**TTC38, Uncharacterized protein, Cavia porcellus**

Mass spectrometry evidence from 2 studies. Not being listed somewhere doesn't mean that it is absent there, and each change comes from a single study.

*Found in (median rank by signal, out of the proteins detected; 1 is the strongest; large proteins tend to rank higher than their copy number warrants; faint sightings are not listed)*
choroid — rank 500 of 6700 (1 study)
sclera — rank 890 of 6100 (1 study)
retina — rank 2900 of 6600 (1 study)

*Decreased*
aortic constriction plus isoproterenol heart failure vs sham control [left ventricle free wall of guinea pig hearts]: 1.8-fold (n=4)